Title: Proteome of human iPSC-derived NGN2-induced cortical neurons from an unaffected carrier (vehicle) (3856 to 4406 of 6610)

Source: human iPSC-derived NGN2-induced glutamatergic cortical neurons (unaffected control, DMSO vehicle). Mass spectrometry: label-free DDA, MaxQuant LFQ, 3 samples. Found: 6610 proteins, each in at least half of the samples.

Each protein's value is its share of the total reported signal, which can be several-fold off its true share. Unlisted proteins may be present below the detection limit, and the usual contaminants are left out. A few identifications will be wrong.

3856. ITGAV [P06756]: 20 ppm
3857. WDR12 [Q9GZL7]: 20 ppm
3858. FECH [P22830]: 20 ppm
3859. SLC5A7 [Q9GZV3]: 20 ppm
3860. CHLSN [Q9BRJ6]: 20 ppm
3861. LIMA1 [Q9UHB6]: 20 ppm
3862. GNL3 [Q9BVP2]: 20 ppm
3863. TSC2 [P49815]: 20 ppm
3864. B3GALNT1 [O75752]: 20 ppm
3865. ARHGAP18 [Q8N392]: 20 ppm
3866. NUP54 [Q7Z3B4]: 20 ppm
3867. CEP97 [Q8IW35]: 20 ppm
3868. SEPTIN8 [Q92599]: 20 ppm
3869. PML [P29590]: 20 ppm
3870. SWAP70 [Q9UH65]: 20 ppm
3871. PHKB [Q93100]: 20 ppm
3872. PEX5 [P50542]: 20 ppm
3873. CCDC127 [Q96BQ5]: 20 ppm
3874. REM2 [Q8IYK8]: 20 ppm
3875. GTF3C3 [Q9Y5Q9]: 20 ppm
3876. NUP88 [Q99567]: 20 ppm
3877. STX5 [Q13190]: 20 ppm
3878. CELF5 [Q8N6W0]: 20 ppm
3879. MOSPD2 [Q8NHP6]: 20 ppm
3880. ATG7 [O95352]: 20 ppm
3881. CTNNBL1 [Q8WYA6]: 20 ppm
3882. DBR1 [Q9UK59]: 20 ppm
3883. PVR [P15151]: 19 ppm
3884. CWC27 [Q6UX04]: 19 ppm
3885. COMMD1 [Q8N668]: 19 ppm
3886. DAPK1 [P53355]: 19 ppm
3887. ATRX [P46100]: 19 ppm
3888. UBL7 [Q96S82]: 19 ppm
3889. CDK11B/CDK11A [P21127]: 19 ppm
3890. FIBP [O43427]: 19 ppm
3891. ARFGEF2 [Q9Y6D5]: 19 ppm
3892. ACOT8 [O14734]: 19 ppm
3893. LYPD1 [Q8N2G4]: 19 ppm, seen in 2 of 3
3894. ITGA1 [P56199]: 19 ppm
3895. NDUFAF1 [Q9Y375]: 19 ppm
3896. MCF2L [O15068]: 19 ppm
3897. GIT2 [Q14161]: 19 ppm
3898. PSD2 [Q9BQI7]: 19 ppm
3899. MAGI2 [Q86UL8]: 19 ppm
3900. GPT2 [Q8TD30]: 19 ppm
3901. HTATSF1 [O43719]: 19 ppm
3902. TRMT61A [Q96FX7]: 19 ppm
3903. GALE [Q14376]: 19 ppm
3904. GRIA4 [P48058]: 19 ppm
3905. EXOG [Q9Y2C4]: 19 ppm
3906. PCYT1B [Q9Y5K3]: 19 ppm
3907. GNG12 [Q9UBI6]: 19 ppm
3908. SLC9A7 [Q96T83]: 19 ppm
3909. TMEM181 [Q9P2C4]: 19 ppm
3910. CCDC43 [Q96MW1]: 19 ppm
3911. PALM3 [A6NDB9]: 19 ppm
3912. TSPYL1 [Q9H0U9]: 19 ppm
3913. TBCK [Q8TEA7]: 19 ppm
3914. SACS [Q9NZJ4]: 19 ppm
3915. THSD7B [Q9C0I4]: 19 ppm
3916. HSD17B11 [Q8NBQ5]: 19 ppm
3917. DDRGK1 [Q96HY6]: 19 ppm
3918. SORCS2 [Q96PQ0]: 19 ppm
3919. RELA [Q04206]: 19 ppm
3920. CCDC92 [Q53HC0]: 19 ppm
3921. CNOT3 [O75175]: 19 ppm
3922. ERMP1 [Q7Z2K6]: 19 ppm
3923. MAN1A2 [O60476]: 19 ppm
3924. VWA8 [A3KMH1]: 19 ppm
3925. BLVRB [P30043]: 19 ppm
3926. TRAF2 [Q12933]: 19 ppm
3927. HSPA2 [P54652]: 19 ppm
3928. CAPG [P40121]: 19 ppm
3929. FNBP1 [Q96RU3]: 19 ppm
3930. NEK9 [Q8TD19]: 19 ppm
3931. CYP2S1 [Q96SQ9]: 19 ppm
3932. ZYG11B [Q9C0D3]: 19 ppm
3933. ALK [Q9UM73]: 19 ppm
3934. HMCN1 [Q96RW7]: 19 ppm
3935. PPP4R2 [Q9NY27]: 19 ppm
3936. PARS2 [Q7L3T8]: 19 ppm
3937. SVBP [Q8N300]: 19 ppm
3938. EIF4E2 [O60573]: 19 ppm
3939. FN3KRP [Q9HA64]: 19 ppm
3940. PSD3 [Q9NYI0]: 19 ppm
3941. TAB1 [Q15750]: 19 ppm
3942. IGFBP2 [P18065]: 19 ppm
3943. HMGCR [P04035]: 19 ppm
3944. UBE3B [Q7Z3V4]: 19 ppm
3945. YIF1B [Q5BJH7]: 19 ppm
3946. SMAP2 [Q8WU79]: 19 ppm
3947. PLCB3 [Q01970]: 19 ppm
3948. VRK1 [Q99986]: 19 ppm
3949. XKR4 [Q5GH76]: 19 ppm
3950. PARN [O95453]: 19 ppm
3951. SLC9A6 [Q92581]: 19 ppm
3952. GID8 [Q9NWU2]: 19 ppm
3953. FBXL2 [Q9UKC9]: 19 ppm
3954. PARVA [Q9NVD7]: 19 ppm
3955. OLFM3 [Q96PB7]: 19 ppm
3956. PARD6B [Q9BYG5]: 19 ppm
3957. HCN1 [O60741]: 19 ppm
3958. TIMM21 [Q9BVV7]: 19 ppm
3959. OPCML [Q14982]: 19 ppm
3960. SYNJ2BP [P57105]: 19 ppm
3961. ALG11 [Q2TAA5]: 19 ppm
3962. MTIF3 [Q9H2K0]: 19 ppm
3963. ZFAND2B [Q8WV99]: 19 ppm
3964. SPATS2 [Q86XZ4]: 19 ppm
3965. ARHGEF11 [O15085]: 19 ppm
3966. THOP1 [P52888]: 19 ppm
3967. DNAJC12 [Q9UKB3]: 19 ppm
3968. CARMIL2 [Q6F5E8]: 19 ppm
3969. CAPN7 [Q9Y6W3]: 19 ppm
3970. CELF3 [Q5SZQ8]: 19 ppm
3971. PDK3 [Q15120]: 19 ppm
3972. COMMD2 [Q86X83]: 19 ppm
3973. RETREG3 [Q86VR2]: 19 ppm
3974. CDH4 [P55283]: 19 ppm
3975. FEZ1 [Q99689]: 18 ppm
3976. RIF1 [Q5UIP0]: 18 ppm
3977. RTN4IP1 [Q8WWV3]: 18 ppm
3978. SYNE1 [Q8NF91]: 18 ppm
3979. KYAT1 [Q16773]: 18 ppm
3980. RAP1GAP [P47736]: 18 ppm
3981. KITLG [P21583]: 18 ppm
3982. PGAP4 [Q9BRR3]: 18 ppm
3983. GLA [P06280]: 18 ppm
3984. SH3PXD2A [Q5TCZ1]: 18 ppm
3985. METTL3 [Q86U44]: 18 ppm
3986. HECTD3 [Q5T447]: 18 ppm
3987. ZMAT2 [Q96NC0]: 18 ppm
3988. GRK2 [P25098]: 18 ppm
3989. LPCAT4 [Q643R3]: 18 ppm
3990. PCBP3 [P57721]: 18 ppm
3991. DNER [Q8NFT8]: 18 ppm
3992. GMPPA [Q96IJ6]: 18 ppm
3993. BPTF [Q12830]: 18 ppm
3994. RCOR2 [Q8IZ40]: 18 ppm
3995. RIMBP2 [O15034]: 18 ppm
3996. DDX18 [Q9NVP1]: 18 ppm
3997. USP11 [P51784]: 18 ppm
3998. KDM3B [Q7LBC6]: 18 ppm
3999. BACE1 [P56817]: 18 ppm
4000. ASPH [Q12797]: 18 ppm
4001. SAMD4B [Q5PRF9]: 18 ppm
4002. FERRY3 [Q9NQ89]: 18 ppm
4003. GBA3 [Q9H227]: 18 ppm
4004. CHERP [Q8IWX8]: 18 ppm
4005. GALNT7 [Q86SF2]: 18 ppm
4006. FUBP3 [Q96I24]: 18 ppm
4007. PDE4B [Q07343]: 18 ppm
4008. DUSP12 [Q9UNI6]: 18 ppm
4009. BOD1L1 [Q8NFC6]: 18 ppm
4010. CDR2L [Q86X02]: 18 ppm
4011. TYMS [P04818]: 18 ppm
4012. DOCK11 [Q5JSL3]: 18 ppm
4013. TBC1D10B [Q4KMP7]: 18 ppm
4014. ABCD1 [P33897]: 18 ppm
4015. SLC25A29 [Q8N8R3]: 18 ppm
4016. ACHE [P22303]: 18 ppm
4017. CDH10 [Q9Y6N8]: 18 ppm
4018. SDHD [O14521]: 18 ppm
4019. RNF170 [Q96K19]: 18 ppm
4020. RBM33 [Q96EV2]: 18 ppm
4021. DHX38 [Q92620]: 18 ppm
4022. OSBPL11 [Q9BXB4]: 18 ppm
4023. B4GALNT1 [Q00973]: 18 ppm
4024. DPH3 [Q96FX2]: 18 ppm
4025. ANKRD50 [Q9ULJ7]: 18 ppm
4026. SPG7 [Q9UQ90]: 18 ppm
4027. GUF1 [Q8N442]: 18 ppm
4028. PRCC [Q92733]: 18 ppm
4029. SDC3 [O75056]: 18 ppm
4030. LAPTM4A [Q15012]: 18 ppm
4031. SLC9B2 [Q86UD5]: 18 ppm
4032. MRPL20 [Q9BYC9]: 18 ppm
4033. MORF4L1 [Q9UBU8]: 18 ppm
4034. RBM22 [Q9NW64]: 18 ppm
4035. ACVR2A [P27037]: 18 ppm
4036. TOX4 [O94842]: 18 ppm
4037. EXOSC7 [Q15024]: 18 ppm
4038. NDFIP1 [Q9BT67]: 18 ppm
4039. CARMIL3 [Q8ND23]: 18 ppm
4040. BMPR2 [Q13873]: 18 ppm
4041. TBC1D15 [Q8TC07]: 18 ppm
4042. MAPK12 [P53778]: 18 ppm
4043. USP35 [Q9P2H5]: 18 ppm
4044. YES1 [P07947]: 18 ppm
4045. MTA2 [O94776]: 18 ppm
4046. TMEM147 [Q9BVK8]: 18 ppm
4047. RSPRY1 [Q96DX4]: 18 ppm
4048. RAPGEF2 [Q9Y4G8]: 18 ppm
4049. EPHB1 [P54762]: 18 ppm
4050. VLDLR [P98155]: 18 ppm
4051. RRP9 [O43818]: 18 ppm
4052. YIF1A [O95070]: 18 ppm
4053. QTRT1 [Q9BXR0]: 18 ppm
4054. DPM1 [O60762]: 18 ppm
4055. RWDD1 [Q9H446]: 18 ppm
4056. THBS1 [P07996]: 18 ppm
4057. TERF2 [Q15554]: 18 ppm
4058. SMC2 [O95347]: 18 ppm
4059. ACVR1B [P36896]: 18 ppm
4060. BORCS5 [Q969J3]: 18 ppm
4061. POLR2J/POLR2J3/POLR2J2 [P52435]: 18 ppm
4062. FIP1L1 [Q6UN15]: 18 ppm
4063. DOCK3 [Q8IZD9]: 18 ppm
4064. ADCY8 [P40145]: 18 ppm
4065. NRXN3 [Q9Y4C0]: 18 ppm
4066. SMARCAD1 [Q9H4L7]: 18 ppm
4067. FAM118B [Q9BPY3]: 18 ppm
4068. EXOSC3 [Q9NQT5]: 18 ppm
4069. STX8 [Q9UNK0]: 18 ppm
4070. LRRFIP2 [Q9Y608]: 18 ppm
4071. PNPO [Q9NVS9]: 18 ppm
4072. MRPL43 [Q8N983]: 18 ppm
4073. SPG21 [Q9NZD8]: 17 ppm
4074. NUP58 [Q9BVL2]: 17 ppm
4075. DHX8 [Q14562]: 17 ppm
4076. SYVN1 [Q86TM6]: 17 ppm
4077. SELENOS [Q9BQE4]: 17 ppm
4078. CCDC25 [Q86WR0]: 17 ppm
4079. SART1 [O43290]: 17 ppm
4080. TTL [Q8NG68]: 17 ppm
4081. CASKIN1 [Q8WXD9]: 17 ppm
4082. CDIP1 [Q9H305]: 17 ppm
4083. AGPAT5 [Q9NUQ2]: 17 ppm
4084. DDX24 [Q9GZR7]: 17 ppm
4085. MON2 [Q7Z3U7]: 17 ppm
4086. FBXW11 [Q9UKB1]: 17 ppm
4087. TIMM17B [O60830]: 17 ppm
4088. MAN2C1 [Q9NTJ4]: 17 ppm
4089. ARHGEF2 [Q92974]: 17 ppm
4090. WAC [Q9BTA9]: 17 ppm
4091. GOLGA7 [Q7Z5G4]: 17 ppm
4092. COQ5 [Q5HYK3]: 17 ppm
4093. FRG1 [Q14331]: 17 ppm
4094. IPO11 [Q9UI26]: 17 ppm
4095. CCDC22 [O60826]: 17 ppm
4096. EXOSC1 [Q9Y3B2]: 17 ppm
4097. PPP6R1 [Q9UPN7]: 17 ppm
4098. NOSIP [Q9Y314]: 17 ppm
4099. UBE2Q1 [Q7Z7E8]: 17 ppm
4100. LEPROTL1 [O95214]: 17 ppm
4101. HAT1 [O14929]: 17 ppm
4102. TLE5 [Q08117]: 17 ppm
4103. RTN4RL2 [Q86UN3]: 17 ppm
4104. MICU3 [Q86XE3]: 17 ppm
4105. DPH5 [Q9H2P9]: 17 ppm
4106. PPP4R1 [Q8TF05]: 17 ppm
4107. MXRA5 [Q9NR99]: 17 ppm
4108. PIK3C2A [O00443]: 17 ppm
4109. OTULIN [Q96BN8]: 17 ppm
4110. ZC3HAV1 [Q7Z2W4]: 17 ppm
4111. FAM171A1 [Q5VUB5]: 17 ppm
4112. ASCC1 [Q8N9N2]: 17 ppm
4113. POLR2D [O15514]: 17 ppm
4114. ALPL [P05186]: 17 ppm
4115. C11orf68 [Q9H3H3]: 17 ppm
4116. FOXRED1 [Q96CU9]: 17 ppm
4117. CD55 [P08174]: 17 ppm
4118. VPS39 [Q96JC1]: 17 ppm
4119. EVI5L [Q96CN4]: 17 ppm
4120. GCLC [P48506]: 17 ppm
4121. PPP1R3D [O95685]: 17 ppm
4122. POLR1B [Q9H9Y6]: 17 ppm
4123. UBR1 [Q8IWV7]: 17 ppm
4124. THOC6 [Q86W42]: 17 ppm
4125. GET1 [O00258]: 17 ppm
4126. DNAJB4 [Q9UDY4]: 17 ppm
4127. SLC12A2 [P55011]: 17 ppm
4128. SLC10A4 [Q96EP9]: 17 ppm
4129. AP3B1 [O00203]: 17 ppm
4130. FKBP7 [Q9Y680]: 17 ppm
4131. CCDC184 [Q52MB2]: 17 ppm
4132. SCAP [Q12770]: 17 ppm
4133. ZC3HC1 [Q86WB0]: 17 ppm
4134. NIFK [Q9BYG3]: 17 ppm
4135. SOS2 [Q07890]: 17 ppm
4136. ETNK1 [Q9HBU6]: 17 ppm
4137. CDC23 [Q9UJX2]: 17 ppm
4138. CLEC3B [P05452]: 17 ppm
4139. CDC42BPA [Q5VT25]: 17 ppm
4140. GNL2 [Q13823]: 17 ppm
4141. SEZ6L [Q9BYH1]: 17 ppm
4142. CRADD [P78560]: 17 ppm
4143. ANKRD46 [Q86W74]: 17 ppm
4144. NRM [Q8IXM6]: 17 ppm
4145. SNPH [O15079]: 17 ppm
4146. MAP4K3 [Q8IVH8]: 17 ppm
4147. OVCA2 [Q8WZ82]: 17 ppm
4148. MOB3A [Q96BX8]: 17 ppm
4149. EDEM3 [Q9BZQ6]: 17 ppm
4150. RAB32 [Q13637]: 17 ppm, seen in 2 of 3
4151. LIG3 [P49916]: 17 ppm
4152. CCDC32 [Q9BV29]: 17 ppm
4153. MRPL18 [Q9H0U6]: 17 ppm
4154. ARL6 [Q9H0F7]: 17 ppm
4155. GNE [Q9Y223]: 17 ppm
4156. AKAP1 [Q92667]: 17 ppm
4157. GOSR1 [O95249]: 17 ppm
4158. NFXL1 [Q6ZNB6]: 17 ppm
4159. LRRC20 [Q8TCA0]: 17 ppm
4160. WAPL [Q7Z5K2]: 17 ppm
4161. CCDC88C [Q9P219]: 17 ppm
4162. SPRY4 [Q9C004]: 17 ppm
4163. LMF2 [Q9BU23]: 17 ppm
4164. OPA3 [Q9H6K4]: 17 ppm
4165. RTL8C/RTL8A/RTL8B [A6ZKI3]: 17 ppm
4166. PTPRF [P10586]: 17 ppm
4167. COG3 [Q96JB2]: 17 ppm
4168. MRPS24 [Q96EL2]: 17 ppm
4169. ANKIB1 [Q9P2G1]: 17 ppm
4170. GFOD1 [Q9NXC2]: 16 ppm
4171. WDR43 [Q15061]: 16 ppm
4172. ZMYND8 [Q9ULU4]: 16 ppm
4173. CTR9 [Q6PD62]: 16 ppm
4174. NEBL [O76041]: 16 ppm
4175. PTPRD [P23468]: 16 ppm
4176. GTF2E1 [P29083]: 16 ppm
4177. LRRC8A [Q8IWT6]: 16 ppm
4178. DERL2 [Q9GZP9]: 16 ppm
4179. YBEY [P58557]: 16 ppm
4180. CNST [Q6PJW8]: 16 ppm
4181. TRAPPC13 [A5PLN9]: 16 ppm
4182. CMTR1 [Q8N1G2]: 16 ppm
4183. RBKS [Q9H477]: 16 ppm
4184. MFAP1 [P55081]: 16 ppm
4185. PPM1H [Q9ULR3]: 16 ppm
4186. CPNE4 [Q96A23]: 16 ppm
4187. ABHD6 [Q9BV23]: 16 ppm
4188. MAK16 [Q9BXY0]: 16 ppm
4189. FRYL [O94915]: 16 ppm
4190. DPY19L1 [Q2PZI1]: 16 ppm
4191. GOLGA5 [Q8TBA6]: 16 ppm
4192. BBLN [Q9BUW7]: 16 ppm
4193. HMGN4 [O00479]: 16 ppm
4194. CAST [P20810]: 16 ppm
4195. GALK1 [P51570]: 16 ppm
4196. AKAP8 [O43823]: 16 ppm
4197. LRP1B [Q9NZR2]: 16 ppm, seen in 2 of 3
4198. APIP [Q96GX9]: 16 ppm
4199. PTEN [P60484]: 16 ppm
4200. BICD1 [Q96G01]: 16 ppm
4201. LNPEP [Q9UIQ6]: 16 ppm
4202. COMMD7 [Q86VX2]: 16 ppm
4203. ZFAND6 [Q6FIF0]: 16 ppm
4204. STX6 [O43752]: 16 ppm
4205. TRAFD1 [O14545]: 16 ppm
4206. DNAJC16 [Q9Y2G8]: 16 ppm
4207. AUP1 [Q9Y679]: 16 ppm
4208. USP32 [Q8NFA0]: 16 ppm
4209. CREG1 [O75629]: 16 ppm
4210. BAIAP2 [Q9UQB8]: 16 ppm
4211. PPIL2 [Q13356]: 16 ppm
4212. GLUL [P15104]: 16 ppm
4213. NOL11 [Q9H8H0]: 16 ppm
4214. TMEM63B [Q5T3F8]: 16 ppm
4215. YIPF3 [Q9GZM5]: 16 ppm
4216. COL4A1 [P02462]: 16 ppm
4217. NHP2 [Q9NX24]: 16 ppm
4218. GSKIP [Q9P0R6]: 16 ppm
4219. CCDC12 [Q8WUD4]: 16 ppm
4220. CSTF2T [Q9H0L4]: 16 ppm
4221. NECTIN3 [Q9NQS3]: 16 ppm
4222. COMMD10 [Q9Y6G5]: 16 ppm
4223. ITPK1 [Q13572]: 16 ppm
4224. TRAPPC1 [Q9Y5R8]: 16 ppm
4225. BAK1 [Q16611]: 16 ppm
4226. GALK2 [Q01415]: 16 ppm
4227. ITGA2 [P17301]: 16 ppm
4228. CNOT10 [Q9H9A5]: 16 ppm
4229. COA7 [Q96BR5]: 16 ppm
4230. DYRK1A [Q13627]: 16 ppm
4231. STK32C [Q86UX6]: 16 ppm
4232. FNDC3A [Q9Y2H6]: 16 ppm
4233. CHD3 [Q12873]: 16 ppm
4234. VPS8 [Q8N3P4]: 16 ppm
4235. BCAM [P50895]: 16 ppm
4236. SMARCD3 [Q6STE5]: 16 ppm
4237. MTHFD2L [Q9H903]: 16 ppm
4238. MDN1 [Q9NU22]: 16 ppm
4239. PDK1 [Q15118]: 16 ppm
4240. PI4KB [Q9UBF8]: 16 ppm
4241. YIPF6 [Q96EC8]: 16 ppm
4242. COMMD4 [Q9H0A8]: 16 ppm
4243. PYGL [P06737]: 16 ppm
4244. RAP2A [P10114]: 16 ppm
4245. CPSF4 [O95639]: 16 ppm
4246. PTGFRN [Q9P2B2]: 16 ppm
4247. PLEKHA1 [Q9HB21]: 16 ppm
4248. SPRYD7 [Q5W111]: 16 ppm
4249. TRIM24 [O15164]: 16 ppm
4250. TDRKH [Q9Y2W6]: 16 ppm
4251. NAA30 [Q147X3]: 16 ppm
4252. PSMG3 [Q9BT73]: 16 ppm
4253. RANBP9 [Q96S59]: 16 ppm
4254. ARMC9 [Q7Z3E5]: 16 ppm
4255. AQR [O60306]: 16 ppm
4256. ASH2L [Q9UBL3]: 16 ppm
4257. HSD17B8 [Q92506]: 16 ppm
4258. RCL1 [Q9Y2P8]: 16 ppm
4259. STK38 [Q15208]: 16 ppm
4260. CDC42EP4 [Q9H3Q1]: 16 ppm
4261. SSU72 [Q9NP77]: 16 ppm
4262. SYNM [O15061]: 16 ppm
4263. NUP188 [Q5SRE5]: 16 ppm
4264. PDE1C [Q14123]: 16 ppm
4265. TRAPPC11 [Q7Z392]: 16 ppm
4266. SERINC3 [Q13530]: 16 ppm
4267. SMNDC1 [O75940]: 16 ppm
4268. ZDHHC5 [Q9C0B5]: 16 ppm
4269. HMGN5 [P82970]: 16 ppm
4270. MPI [P34949]: 16 ppm
4271. TBCEL [Q5QJ74]: 15 ppm
4272. ZC3HAV1L [Q96H79]: 15 ppm
4273. MSRB2 [Q9Y3D2]: 15 ppm
4274. ANKLE2 [Q86XL3]: 15 ppm
4275. TRAF4 [Q9BUZ4]: 15 ppm
4276. CDK1 [P06493]: 15 ppm
4277. BCHE [P06276]: 15 ppm
4278. CRTAC1 [Q9NQ79]: 15 ppm
4279. SLC4A7 [Q9Y6M7]: 15 ppm
4280. SUOX [P51687]: 15 ppm
4281. UAP1 [Q16222]: 15 ppm
4282. LRCH2 [Q5VUJ6]: 15 ppm
4283. POLR2L [P62875]: 15 ppm
4284. LYSMD1 [Q96S90]: 15 ppm
4285. ABL2 [P42684]: 15 ppm
4286. SLAIN1 [Q8ND83]: 15 ppm, seen in 2 of 3
4287. ADPRS [Q9NX46]: 15 ppm
4288. PAK4 [O96013]: 15 ppm
4289. ITM2C [Q9NQX7]: 15 ppm
4290. SELENOT [P62341]: 15 ppm
4291. FAM50A [Q14320]: 15 ppm
4292. CDKN2D [P55273]: 15 ppm
4293. PTPRO [Q16827]: 15 ppm
4294. CEP170B [Q9Y4F5]: 15 ppm
4295. FZD7/FZD2 [O75084]: 15 ppm
4296. SLC35F6 [Q8N357]: 15 ppm
4297. AAR2 [Q9Y312]: 15 ppm
4298. PLCL2 [Q9UPR0]: 15 ppm
4299. FABP6 [P51161]: 15 ppm
4300. MCAT [Q8IVS2]: 15 ppm
4301. RASA2 [Q15283]: 15 ppm
4302. DOHH [Q9BU89]: 15 ppm
4303. LMTK3 [Q96Q04]: 15 ppm
4304. HIF1AN [Q9NWT6]: 15 ppm
4305. POLR1D [P0DPB6]: 15 ppm
4306. DCPS [Q96C86]: 15 ppm
4307. RNF121 [Q9H920]: 15 ppm
4308. PRKAB2 [O43741]: 15 ppm
4309. PRP4K [Q13523]: 15 ppm
4310. ODR4 [Q5SWX8]: 15 ppm
4311. COQ6 [Q9Y2Z9]: 15 ppm
4312. AADAT [Q8N5Z0]: 15 ppm
4313. LPP [Q93052]: 15 ppm
4314. HOMER3 [Q9NSC5]: 15 ppm
4315. UCK2 [Q9BZX2]: 15 ppm
4316. ALAD [P13716]: 15 ppm
4317. NCAPD2 [Q15021]: 15 ppm
4318. POLR2I [P36954]: 15 ppm
4319. AVL9 [Q8NBF6]: 15 ppm
4320. CBR4 [Q8N4T8]: 15 ppm
4321. CCNY [Q8ND76]: 15 ppm
4322. CCNT2 [O60583]: 15 ppm
4323. MDC1 [Q14676]: 15 ppm
4324. WNT5A [P41221]: 15 ppm
4325. RNF114 [Q9Y508]: 15 ppm
4326. NLRP2 [Q9NX02]: 15 ppm
4327. ZFPL1 [O95159]: 15 ppm
4328. CDKN2AIP [Q9NXV6]: 15 ppm
4329. ASPSCR1 [Q9BZE9]: 15 ppm
4330. UBE4A [Q14139]: 15 ppm
4331. FKRP [Q9H9S5]: 15 ppm
4332. PRPF38B [Q5VTL8]: 15 ppm
4333. UBTD2 [Q8WUN7]: 15 ppm
4334. RUFY1 [Q96T51]: 15 ppm
4335. AP3M2 [P53677]: 15 ppm
4336. FBXO22 [Q8NEZ5]: 15 ppm
4337. UBR3 [Q6ZT12]: 15 ppm
4338. WASHC3 [Q9Y3C0]: 15 ppm
4339. RNF13 [O43567]: 15 ppm
4340. WTAP [Q15007]: 15 ppm
4341. PACC1 [Q9H813]: 15 ppm
4342. EXTL3 [O43909]: 15 ppm
4343. AAGAB [Q6PD74]: 15 ppm
4344. SLC2A6 [Q9UGQ3]: 15 ppm
4345. FUT8 [Q9BYC5]: 15 ppm
4346. KSR1 [Q8IVT5]: 15 ppm
4347. RCOR3 [Q9P2K3]: 15 ppm
4348. PRTFDC1 [Q9NRG1]: 15 ppm
4349. INTS11 [Q5TA45]: 15 ppm
4350. BCL9 [O00512]: 15 ppm
4351. SLC35A4 [L0R6Q1]: 15 ppm
4352. SHC3 [Q92529]: 15 ppm
4353. USP8 [P40818]: 15 ppm
4354. NELFE [P18615]: 15 ppm
4355. PHACTR4 [Q8IZ21]: 15 ppm
4356. FASTKD2 [Q9NYY8]: 15 ppm
4357. SPDL1 [Q96EA4]: 15 ppm
4358. AAAS [Q9NRG9]: 15 ppm
4359. DPP9 [Q86TI2]: 15 ppm
4360. MED30 [Q96HR3]: 15 ppm
4361. IKBKG [Q9Y6K9]: 15 ppm
4362. HERC1 [Q15751]: 15 ppm
4363. OGFR [Q9NZT2]: 15 ppm
4364. WDR91 [A4D1P6]: 15 ppm
4365. BET1 [O15155]: 15 ppm
4366. PTPN2 [P17706]: 15 ppm
4367. SLC5A6 [Q9Y289]: 15 ppm
4368. SLC35F1 [Q5T1Q4]: 15 ppm
4369. RIPOR1 [Q6ZS17]: 15 ppm
4370. FKBP15 [Q5T1M5]: 15 ppm
4371. ECEL1 [O95672]: 15 ppm
4372. ISL1 [P61371]: 15 ppm
4373. PCDHA4 [Q9UN74]: 15 ppm
4374. RHBDD2 [Q6NTF9]: 15 ppm
4375. CACNA2D2 [Q9NY47]: 15 ppm
4376. SLC30A7 [Q8NEW0]: 15 ppm
4377. PDS5A [Q29RF7]: 15 ppm
4378. GEMIN2 [O14893]: 15 ppm
4379. FAM120A [Q9NZB2]: 15 ppm
4380. WDR4 [P57081]: 15 ppm
4381. TMEM214 [Q6NUQ4]: 15 ppm
4382. AAMP [Q13685]: 15 ppm
4383. EXOSC5 [Q9NQT4]: 15 ppm
4384. AVEN [Q9NQS1]: 15 ppm
4385. ZNF346 [Q9UL40]: 15 ppm
4386. RABL3 [Q5HYI8]: 15 ppm
4387. MTMR6 [Q9Y217]: 15 ppm
4388. METTL9 [Q9H1A3]: 15 ppm
4389. CYRIA [Q9H0Q0]: 15 ppm
4390. RGS10 [O43665]: 15 ppm
4391. RPL7L1 [Q6DKI1]: 15 ppm
4392. MINK1 [Q8N4C8]: 15 ppm
4393. TENM4 [Q6N022]: 15 ppm
4394. RNPS1 [Q15287]: 15 ppm
4395. PRDM2 [Q13029]: 15 ppm
4396. TSPAN9 [O75954]: 15 ppm
4397. PAK5 [Q9P286]: 15 ppm
4398. SYT17 [Q9BSW7]: 15 ppm
4399. ZW10 [O43264]: 15 ppm
4400. ZMIZ1 [Q9ULJ6]: 15 ppm
4401. CNTNAP4 [Q9C0A0]: 15 ppm
4402. EPHA3 [P29320]: 15 ppm
4403. THOC7 [Q6I9Y2]: 15 ppm
4404. DIDO1 [Q9BTC0]: 14 ppm
4405. ZFYVE1 [Q9HBF4]: 14 ppm
4406. DPP7 [Q9UHL4]: 14 ppm